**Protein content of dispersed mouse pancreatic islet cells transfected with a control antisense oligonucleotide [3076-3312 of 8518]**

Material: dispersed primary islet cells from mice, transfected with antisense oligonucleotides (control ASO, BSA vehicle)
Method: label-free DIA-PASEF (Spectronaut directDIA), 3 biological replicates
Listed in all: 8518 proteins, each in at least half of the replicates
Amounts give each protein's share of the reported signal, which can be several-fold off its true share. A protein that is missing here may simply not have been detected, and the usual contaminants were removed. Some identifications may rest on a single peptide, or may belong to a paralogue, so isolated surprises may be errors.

Rank	Symbol	Share (ppm)
3076	Rbm27	46
3077	Mboat7	46
3078	Gne	46
3079	Tssc4	46
3080	Ncdn	46
3081	Crbn	46
3082	Yif1b	46
3083	Rbm5	46
3084	Col6a6	46
3085	Trip4	46
3086	Synj2bp	46
3087	Trmu	46
3088	Slc25a42	46
3089	Acy1	46
3090	Syvn1	46
3091	Map2k4	46
3092	Casp8	46
3093	Plekha6	46
3094	Lclat1	46
3095	Rpp38	46
3096	Reps2	46
3097	Nxf1	46
3098	Ptk2	46
3099	Rabgef1	46
3100	Casp7	46
3101	Clpb	46
3102	Chd3	46
3103	Pigr	46
3104	Ilkap	46
3105	Rapgef5	46
3106	Rnf20	46
3107	Ptges2	46
3108	Otud4	46
3109	Ralb	46
3110	Rap1gap	46
3111	Gga2	46
3112	Plekha1	46
3113	Shroom2	46
3114	Pitpna	46
3115	Itm2b	46
3116	Vamp7	46
3117	Atp6ap2	45
3118	Uri1	45
3119	Rbsn	45
3120	Ankhd1	45
3121	Shoc2	45
3122	Prps2	45
3123	Lrch4	45
3124	Znf207	45
3125	Eif4e2	45
3126	Dnmt1	45
3127	Slc25a25	45
3128	Sel1l3	45
3129	Prkaa2	45
3130	Agpat4	45
3131	Rbm22	45
3132	Dhx8	45
3133	Coq8b	45
3134	Dip2b	45
3135	Pfn2	45
3136	Dcaf11	45
3137	Camkmt	45
3138	Stk4	45
3139	Paf1	45
3140	Jpt2	45
3141	Ncoa5	45
3142	Strbp	45
3143	Pnkp	45
3144	Sult1d1	45
3145	Parn	45
3146	Gk	45
3147	Stambp	45
3148	Uchl3	45
3149	Fam135a	45
3150	D2hgdh	45
3151	Tmem41a	45
3152	Ears2	45
3153	Wasl	45
3154	Ankzf1	45
3155	Stk38	45
3156	Myadm	45
3157	Bckdk	45
3158	Poglut1	45
3159	Tbc1d22b	45
3160	Cdc42bpb	45
3161	Mical3	44
3162	Ciao1	44
3163	Rnase1	44
3164	Tor1a	44
3165	Slc35a2	44
3166	Ovca2	44
3167	Slc9a8	44
3168	Erich1	44
3169	Cnot3	44
3170	Ap3b1	44
3171	Acss2	44
3172	Dut	44
3173	Msn	44
3174	Exoc4	44
3175	Aaas	44
3176	Rabl3	44
3177	Casp6	44
3178	Usp16	44
3179	Fryl	44
3180	Q8C3W1	44
3181	Eif2ak4	44
3182	Rmnd1	44
3183	Wdr45	44
3184	Bptf	44
3185	Gtf3c1	44
3186	Pla2g6	44
3187	Bri3bp	44
3188	Nup85	44
3189	Prkd1	44
3190	Gpr39	44
3191	Nosip	44
3192	Raly	44
3193	Extl3	44
3194	Srbd1	44
3195	Aifm2	44
3196	Armc9	44
3197	Rundc3b	44
3198	Trappc11	44
3199	Wbp2	44
3200	C8b	44
3201	Eif2b2	44
3202	Ppp1r2	44
3203	Gdpd1	44
3204	Syt2	44
3205	Camk1	44
3206	Mrpl41	44
3207	Dicer1	44
3208	Ppp4r3b	44
3209	Ap3m2	44
3210	Nup54	44
3211	Col1a1	43
3212	Zfp930	43
3213	Nptx1	43
3214	Gstt2	43
3215	Plcb1	43
3216	Camsap3	43
3217	Aldh1b1	43
3218	Tlcd4	43
3219	Xpot	43
3220	Ptdss1	43
3221	Ugdh	43
3222	Pdp2	43
3223	Nfasc	43
3224	Naa30	43
3225	Pars2	43
3226	Mipep	43
3227	Igtp	43
3228	Pnma8b	43
3229	Tppp3	43
3230	Nup188	43
3231	Txndc16	43
3232	Stxbp3	43
3233	Vstm2l	43
3234	Mprip	43
3235	Arl15	43
3236	Igsf1	43
3237	Cpa1	43
3238	Riox2	43
3239	Metap1	43
3240	Akap9	43
3241	Cdc73	43
3242	Fam174b	43
3243	Lsm8	43
3244	Ergic3	43
3245	Ror2	43
3246	Mapk9	43
3247	Snx30	43
3248	Ints9	43
3249	Pex6	43
3250	Txndc12	43
3251	Uqcc2	43
3252	Btf3	43
3253	Thada	43
3254	Egfr	43
3255	Nenf	43
3256	Micos13	43
3257	Cltb	43
3258	Mindy2	43
3259	Mcm6	43
3260	Ndufaf7	43
3261	Ppic	43
3262	Abhd6	43
3263	Dnajc2	42
3264	Sephs1	42
3265	Smap1	42
3266	Tom1l1	42
3267	Oxr1	42
3268	Cwc27	42
3269	Tmbim6	42
3270	Adck1	42
3271	Mycbp2	42
3272	Mark3	42
3273	Slc35e1	42
3274	Tbce	42
3275	Cyb5d2	42
3276	Tgfbrap1	42
3277	Zg16	42
3278	Tmppe	42
3279	Alg11	42
3280	Pou2f1	42
3281	Msra	42
3282	Dmac1	42
3283	Prrc2a	42
3284	Rhob	42
3285	Sars2	42
3286	Sdhd	42
3287	Ssu72	42
3288	Pdzd8	42
3289	Ubqln2	42
3290	Gsk3a	42
3291	Ubxn6	42
3292	Cpped1	42
3293	Taf15	42
3294	Sumf1	42
3295	Gfer	42
3296	Fam3a	42
3297	Pgghg	42
3298	Src	42
3299	Ghitm	42
3300	Nup88	42
3301	Mfge8	42
3302	Sptbn4	42
3303	Ugt2b35	42
3304	Nr3c1	42
3305	Itm2c	42
3306	Ugt2b1	42
3307	Heatr1	42
3308	Phf2	42
3309	Irak1	42
3310	Cxadr	42
3311	Fhl1	42
3312	Phyh	42